Title: F-actin-capping protein subunit alpha-2 (Capza2), Rattus norvegicus

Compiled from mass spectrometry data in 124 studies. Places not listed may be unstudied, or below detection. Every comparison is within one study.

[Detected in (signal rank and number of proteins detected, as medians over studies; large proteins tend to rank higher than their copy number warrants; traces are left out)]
cerebellum molecular layer	no. 140 of 5100 (1 study)
cerebellar white matter	no. 130 of 4900 (1 study)
glomerulus	no. 190 of 6200 (1 study)
skeletal muscle	no. 130 of 2600 (2 studies, 120 to 140)
bone marrow mesenchymal stromal cells	no. 230 of 7300 (1 study)
lung	no. 230 of 5100 (3 studies, 180 to 420)
tibialis anterior muscle	no. 82 of 640 (1 study)
plantaris muscle	no. 120 of 1100 (1 study)
spleen	no. 190 of 2600 (1 study)
medial amygdala	no. 270 of 4500 (1 study)
oligodendrocyte precursor cells	no. 240 of 3400 (1 study)
cerebral cortex	no. 270 of 3900 (1 study)
trigeminal ganglion	no. 320 of 4800 (1 study)
INS-1E cells	no. 480 of 10000 (1 study)
NR8383 cells	no. 300 of 3700 (2 studies, 180 to 420)
frontal cortex	no. 390 of 5800 (2 studies, 380 to 390)
heart ventricle	no. 240 of 2100 (1 study)
hippocampus	no. 350 of 4000 (11 studies, middle half 220 to 670)
muscle	no. 220 of 1400 (1 study)
prostate	no. 370 of 3900 (1 study)
gastrocnemius muscle	no. 130 of 400 (1 study)
submandibular gland	no. 440 of 4700 (1 study)
brain	no. 370 of 3200 (9 studies, middle half 320 to 520)
neocortex	no. 380 of 3300 (1 study)
cortical neurons	no. 390 of 3300 (2 studies, 180 to 610)
colon	no. 300 of 1800 (1 study)
kidney tubules	no. 550 of 5900 (1 study)
cochlea	no. 330 of 2000 (1 study)
kidney	no. 460 of 4000 (6 studies, 370 to 940)
bronchoalveolar lavage fluid	no. 250 of 1100 (1 study)
spinal cord	no. 570 of 5500 (4 studies, 370 to 970)
astrocytes	no. 360 of 2200 (2 studies, 280 to 440)
C6 cells	no. 260 of 1100 (2 studies, 230 to 300)
cardiac fibroblasts	no. 440 of 2800 (1 study)
heart	no. 390 of 2100 (13 studies, middle half 300 to 440)
heart left ventricle	no. 490 of 3300 (5 studies, 380 to 700)
PC12 cells	no. 520 of 3600 (3 studies, 120 to 1500)
atrial cardiomyocytes	no. 590 of 4400 (1 study)
left atrium	no. 700 of 5600 (1 study)
right atrium	no. 740 of 5700 (1 study)
thymus	no. 620 of 3800 (1 study)
ependymal cells	no. 340 of 1100 (1 study)
right ventricle	no. 640 of 3200 (2 studies, 400 to 880)
cerebrospinal fluid	no. 370 of 990 (1 study)
NR8383 macrophages	no. 420 of 1300 (1 study)
spinal dorsal horn	no. 480 of 1700 (1 study)
testis	no. 660 of 3000 (4 studies, 460 to 1100)
nucleus accumbens	no. 930 of 5900 (2 studies, 800 to 1100)
retina	no. 330 of 690 (1 study)
periodontal ligament	no. 310 of 600 (1 study)
left ventricle	no. 980 of 5400 (1 study)
cultured neuronal cells	no. 1100 of 6300 (1 study)
cardiomyocytes	no. 830 of 3500 (4 studies, 610 to 1300)
liver	no. 780 of 3000 (14 studies, middle half 640 to 1000)
skin	no. 400 of 780 (1 study)
lateral septum	no. 960 of 3800 (1 study)
RCS cells	no. 920 of 3400 (1 study)
INS-1 832/13 cells	no. 1000 of 3200 (1 study)
visual cortex	no. 790 of 1900 (1 study)
medial prefrontal cortex	no. 1200 of 4500 (1 study)
ovary	no. 920 of 2400 (1 study)
primitive heart tube	no. 1700 of 7100 (1 study)
urine	no. 880 of 1900 (1 study)
neurointermediate lobe of pituitary	no. 1800 of 7400 (2 studies, 1700 to 1800)
INS-1 cells	no. 1500 of 5000 (1 study)
biotube graft	no. 840 of 1600 (1 study)
heart primordium	no. 1900 of 7200 (1 study)
R28 cells	no. 1600 of 4200 (1 study)
primary hepatocytes	no. 1200 of 2200 (1 study)
Sertoli cells	no. 2100 of 4400 (1 study)
cardiomyocyte-neuron co-culture	no. 1700 of 2500 (1 study)
spermatocytes	no. 2800 of 4300 (1 study)
spermatids	no. 2800 of 4200 (1 study)

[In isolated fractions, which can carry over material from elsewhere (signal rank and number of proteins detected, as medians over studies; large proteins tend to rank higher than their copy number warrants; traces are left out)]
INS-1E cells, cytoplasm	no. 260 of 6800 (1 study)
brain, synaptic vesicles	no. 180 of 3200 (1 study)
INS-1E cells, nucleus	no. 520 of 9300 (1 study)
NR8383 cells, culture medium	no. 150 of 780 (1 study)
frontal cortex, synaptosomes	no. 450 of 6700 (1 study)
striatum, membranes	no. 320 of 2400 (1 study)
hippocampus, synaptoneurosomes	no. 410 of 3800 (1 study)
prefrontal cortex, cytosol	no. 230 of 1200 (2 studies)
NR8383 macrophages, culture medium	no. 160 of 540 (1 study)
prefrontal cortex, synaptosomes	no. 290 of 1800 (1 study)
cultured neurons, membranes	no. 340 of 2300 (1 study)
prefrontal cortex, non-synaptic mitochondria	no. 240 of 960 (1 study)
INS-1E cells, membranes	no. 820 of 9300 (1 study)
hippocampus, synaptosomes	no. 390 of 2100 (1 study)
spermatids, manchette	no. 410 of 1700 (1 study)
outer renal cortex, depleted of abundant proteins	no. 410 of 1500 (1 study)
cultured neuronal cells, culture medium	no. 690 of 2900 (1 study)
liver, microsomes	no. 1000 of 5400 (1 study)
L6 myoblasts, membranes	no. 1800 of 6200 (1 study)

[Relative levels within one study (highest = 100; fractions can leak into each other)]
skeletal muscle 100, brain 74, heart 44, spleen 43, down to testis 16
skeletal muscle 100, lung 45, kidney 31, testis 18
fractions of INS-1E cells: cytoplasm 100, nucleus 62, whole 39, membranes 21

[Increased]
7-day myotubes vs undifferentiated myoblasts [membrane-enriched fraction of rat L6 myoblast cell line differentiated into myotubes]: 1.9-fold (n=3)

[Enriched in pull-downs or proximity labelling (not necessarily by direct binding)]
biotinylated (+H2O2) vs non-activated (-H2O2) Cavβ2b-APEX2 pull-down [streptavidin pull-downs from adult rat cardiomyocytes expressing Cavβ2b-V5-APEX2, treated with biotin-phenol]: quantified only in with H2O2 (n=3)

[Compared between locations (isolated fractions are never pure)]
synaptic vesicle fraction vs synaptosome fraction [Rattus norvegicus brain]: 2.8-fold lower (n=3)
brain vs liver [Rattus norvegicus]: 2-fold higher (n=3)
cytoplasm vs total lysate [Rattus norvegicus INS-1E cells]: 1.9-fold higher (n=3)
membrane fraction vs total lysate [Rattus norvegicus INS-1E cells]: 2.2-fold lower (n=3)
tubules vs glomeruli, after ex vivo perifusion [Rattus norvegicus]: 3.2-fold lower (n=3)
liver vs brain [Rattus norvegicus]: 4-fold lower (n=8, technical repeats)
skeletal muscle vs liver, both fresh frozen [Rattus norvegicus]: 4.1-fold higher (n=4)
skeletal muscle vs heart [Rattus norvegicus]: 2.7-fold higher (n=8, technical repeats)
leg muscle vs kidney [Rattus norvegicus]: 3.5-fold higher (n=4)
testis vs kidney [Rattus norvegicus]: 1.7-fold lower (n=4)